# RHTO_07717 – Cysteinyl-trna synthetase in Rhodotorula toruloides

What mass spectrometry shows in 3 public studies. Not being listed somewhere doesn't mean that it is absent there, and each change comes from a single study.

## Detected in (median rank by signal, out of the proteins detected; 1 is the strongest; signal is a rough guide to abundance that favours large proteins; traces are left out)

• cultured cells  rank 1400 of 2800 (3 studies, 850 to 1500)

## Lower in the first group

• 120 h stationary phase vs 48 h exponential phase [Rhodotorula toruloides cells grown on xylose in batch bioreactors]: 1.9x (n=3)
• 168 h late stationary phase vs 48 h exponential phase [Rhodotorula toruloides cells grown on xylose in batch bioreactors]: 1.8x (n=3)